Proteome of human WIBR3 embryonic stem cell-derived cortical organoids at day 105 (1 to 284 of 4829)

Cortical organoids were grown from the WIBR3 human embryonic stem cell line as self-organizing floating aggregates, without Matrigel. They were steered toward neuroectoderm with the TGF-β inhibitor SB-431542 and the WNT inhibitor IWR-1, then given human LIF from day 35 to expand basal radial glial progenitors. By about day 100 such organoids contain neural progenitors, post-mitotic neurons and astrocytes. This unedited line served as the control in a study of LIS1 haploinsufficiency, a major genetic cause of lissencephaly.

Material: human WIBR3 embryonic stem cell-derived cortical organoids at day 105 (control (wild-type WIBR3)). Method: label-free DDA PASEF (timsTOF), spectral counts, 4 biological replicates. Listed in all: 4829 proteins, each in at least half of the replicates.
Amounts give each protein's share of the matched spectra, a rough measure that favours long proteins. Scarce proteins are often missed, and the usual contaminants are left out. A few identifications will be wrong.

1. DYNC1H1 [0.66%]
2. PLEC [0.56%]
3. SPTAN1 [0.47%]
4. MAP1B [0.46%]
5. AHNAK [0.43%]
6. SPTBN1 [0.4%]
7. MACF1 [0.31%]
8. PRKDC [0.31%]
9. MYH10 [0.31%]
10. FLNA [0.3%]
11. MAP2 [0.3%]
12. VIM [0.29%]
13. GFAP [0.28%]
14. NES [0.26%]
15. CLTC [0.23%]
16. MSN [0.22%]
17. DST [0.21%]
18. HSPD1 [0.2%]
19. ACTB [0.2%]
20. HSP90AA1 [0.19%]
21. ANK2 [0.18%]
22. ENO1 [0.18%]
23. HSPA5 [0.18%]
24. DPYSL2 [0.18%]
25. NUMA1 [0.18%]
26. HSPA8 [0.17%]
27. MYH9 [0.17%]
28. EEF2 [0.17%]
29. HSP90B1 [0.17%]
30. TNC [0.17%]
31. GAPDH [0.16%]
32. PRPF8 [0.16%]
33. IQGAP2 [0.16%]
34. TLN1 [0.15%]
35. ANXA6 [0.15%]
36. PARP1 [0.15%]
37. FASN [0.15%]
38. EPB41L3 [0.15%]
39. ATP5F1B [0.15%]
40. ACTN4 [0.14%]
41. PRPH [0.14%]
42. TPR [0.14%]
43. PKM [0.14%]
44. MAP1A [0.14%]
45. ACO2 [0.14%]
46. HUWE1 [0.14%]
47. STIP1 [0.14%]
48. LMNA [0.14%]
49. DCTN1 [0.14%]
50. NEFM [0.14%]
51. PDIA4 [0.14%]
52. ATP1A1 [0.14%]
53. HNRNPM [0.14%]
54. LMNB1 [0.13%]
55. SNRNP200 [0.13%]
56. MYH3 [0.13%]
57. CCT3 [0.13%]
58. LRPPRC [0.13%]
59. RTN4 [0.13%]
60. UBA1 [0.13%]
61. FLNB [0.13%]
62. TUBA1A [0.13%]
63. CRMP1 [0.13%]
64. CANX [0.13%]
65. TOP2B [0.12%]
66. VCL [0.12%]
67. CLIP2 [0.12%]
68. SF3B1 [0.12%]
69. SYNM [0.12%]
70. NPEPPS [0.12%]
71. VCP [0.12%]
72. CKAP5 [0.12%]
73. LRP1 [0.12%]
74. GDI2 [0.12%]
75. MYO5A [0.12%]
76. TUBB4B [0.12%]
77. GANAB [0.11%]
78. IQGAP1 [0.11%]
79. KIF5C [0.11%]
80. KTN1 [0.11%]
81. CCT8 [0.11%]
82. DPYSL3 [0.11%]
83. HSP90AB1 [0.11%]
84. ANXA5 [0.11%]
85. TRIM28 [0.11%]
86. NCL [0.11%]
87. LMNB2 [0.11%]
88. DHX9 [0.11%]
89. PDIA3 [0.11%]
90. ILF3 [0.11%]
91. EEA1 [0.11%]
92. PGK1 [0.11%]
93. UBR4 [0.11%]
94. HSPA1A [0.11%]
95. CCT2 [0.11%]
96. AARS1 [0.11%]
97. XRCC6 [0.11%]
98. AKAP12 [0.11%]
99. CNTN1 [0.11%]
100. CEP170 [0.11%]
101. SFPQ [0.11%]
102. EIF3A [0.11%]
103. YWHAZ [0.11%]
104. GCN1 [0.11%]
105. SMC3 [0.11%]
106. TP53BP1 [0.11%]
107. MAP4 [0.11%]
108. HNRNPK [0.11%]
109. ALDOA [0.11%]
110. HYOU1 [0.11%]
111. CAND1 [0.1%]
112. DPYSL5 [0.1%]
113. UCHL1 [0.1%]
114. YWHAE [0.1%]
115. ATP2A2 [0.1%]
116. CCT5 [0.1%]
117. FLNC [0.1%]
118. INA [0.1%]
119. ATP5F1A [0.1%]
120. KIF5B [0.1%]
121. CHD4 [0.1%]
122. EPRS1 [0.1%]
123. ATP2B4 [0.1%]
124. HSPA9 [0.099%]
125. GSN [0.099%]
126. HSPA4 [0.097%]
127. PYGB [0.097%]
128. TKT [0.096%]
129. SYNE2 [0.096%]
130. NNT [0.095%]
131. COPA [0.095%]
132. ATP6V1A [0.094%]
133. NCAM1 [0.094%]
134. USP9X [0.093%]
135. CKB [0.093%]
136. HNRNPU [0.093%]
137. GPI [0.093%]
138. HNRNPR [0.093%]
139. MATR3 [0.093%]
140. XRCC5 [0.093%]
141. SF3B2 [0.092%]
142. PSMD2 [0.092%]
143. NEFL [0.092%]
144. IMMT [0.091%]
145. P4HB [0.091%]
146. ACTN1 [0.09%]
147. BASP1 [0.09%]
148. SMC1A [0.09%]
149. EEF1A1 [0.09%]
150. SSB [0.088%]
151. IPO5 [0.088%]
152. HNRNPA2B1 [0.088%]
153. UGGT1 [0.087%]
154. DDX17 [0.087%]
155. GAP43 [0.086%]
156. PFKL [0.086%]
157. HADHA [0.086%]
158. AP2B1 [0.085%]
159. RUVBL2 [0.085%]
160. GTF2I [0.085%]
161. IDH1 [0.084%]
162. XPO1 [0.084%]
163. SPTBN2 [0.084%]
164. HSPH1 [0.084%]
165. RTN1 [0.083%]
166. NONO [0.083%]
167. EIF4A3 [0.082%]
168. HDLBP [0.082%]
169. DDB1 [0.081%]
170. SND1 [0.081%]
171. HSD17B4 [0.08%]
172. HNRNPL [0.079%]
173. DCLK1 [0.079%]
174. LDHB [0.079%]
175. CLU [0.078%]
176. PABPC1 [0.078%]
177. MTHFD1 [0.078%]
178. CKAP4 [0.077%]
179. TCP1 [0.077%]
180. CYFIP1 [0.077%]
181. CCT7 [0.076%]
182. L1CAM [0.075%]
183. CLASP2 [0.075%]
184. MAP6 [0.075%]
185. MYO18A [0.075%]
186. SEPTIN7 [0.075%]
187. DBN1 [0.075%]
188. DNM1L [0.075%]
189. CSE1L [0.074%]
190. RRBP1 [0.074%]
191. PGM1 [0.074%]
192. NAMPT [0.074%]
193. EZR [0.073%]
194. PPIA [0.073%]
195. DDX1 [0.073%]
196. RANBP2 [0.073%]
197. DARS1 [0.073%]
198. PSMD1 [0.072%]
199. TLN2 [0.072%]
200. NBEA [0.071%]
201. EIF3B [0.071%]
202. HK1 [0.071%]
203. RUFY3 [0.071%]
204. CTNNA2 [0.071%]
205. PSMC4 [0.071%]
206. FUBP1 [0.071%]
207. OPA1 [0.07%]
208. AP2A1 [0.07%]
209. H4C1 [0.07%]
210. PSMC1 [0.07%]
211. PGD [0.07%]
212. PDCD6IP [0.07%]
213. IGF2BP1 [0.069%]
214. ANXA2 [0.069%]
215. RUVBL1 [0.069%]
216. SF3B3 [0.069%]
217. ATIC [0.069%]
218. FKBP4 [0.069%]
219. LLGL1 [0.069%]
220. CTNNB1 [0.069%]
221. KPNB1 [0.069%]
222. GLUD1 [0.069%]
223. EIF4G1 [0.069%]
224. NASP [0.069%]
225. USP5 [0.069%]
226. FSCN1 [0.068%]
227. STXBP1 [0.068%]
228. PSMC5 [0.067%]
229. ENO2 [0.067%]
230. RDX [0.067%]
231. NCKAP1 [0.067%]
232. CAP1 [0.066%]
233. EIF4G2 [0.066%]
234. UPF1 [0.066%]
235. CNOT1 [0.066%]
236. STMN1 [0.066%]
237. LONP1 [0.066%]
238. CCT4 [0.066%]
239. PSMC2 [0.066%]
240. CCAR2 [0.065%]
241. ANXA1 [0.065%]
242. ACO1 [0.065%]
243. CALR [0.065%]
244. TPI1 [0.065%]
245. MDH2 [0.065%]
246. PGAM1 [0.065%]
247. DOCK7 [0.064%]
248. RPN1 [0.064%]
249. ATAD3A [0.064%]
250. ACLY [0.064%]
251. PTBP1 [0.064%]
252. EEF1G [0.064%]
253. NSF [0.064%]
254. PSMD3 [0.064%]
255. H1-2 [0.064%]
256. CTSD [0.064%]
257. HP1BP3 [0.064%]
258. HNRNPUL2 [0.063%]
259. HADHB [0.063%]
260. TUFM [0.063%]
261. KIF1A [0.063%]
262. DNM1 [0.062%]
263. CCDC88A [0.062%]
264. NPM1 [0.062%]
265. ADD1 [0.062%]
266. WDR1 [0.062%]
267. PSMC3 [0.062%]
268. LARS1 [0.061%]
269. USP14 [0.061%]
270. CFL1 [0.061%]
271. NDUFS1 [0.061%]
272. CADPS [0.061%]
273. USO1 [0.061%]
274. ECPAS [0.061%]
275. EFTUD2 [0.061%]
276. RCN1 [0.061%]
277. HNRNPC [0.061%]
278. HNRNPH1 [0.061%]
279. IARS1 [0.061%]
280. VDAC1 [0.061%]
281. SRGAP3 [0.061%]
282. LDHA [0.061%]
283. MAPT [0.061%]
284. ADD2 [0.06%]

The list mixes progenitor and glial markers (nestin, vimentin, GFAP) with neuronal cytoskeletal proteins (MAP2, MAP1B, DPYSL2, peripherin, neurofilament medium). This fits a tissue that contains radial glia, neurons and astrocytes together. Values are each protein's share of all spectra in the sample, not absolute amounts. Because the ranking rests on spectral counts, which favour long polypeptides, very large proteins such as cytoplasmic dynein heavy chain, plectin, spectrins and AHNAK probably rank higher than their molar abundance alone would place them.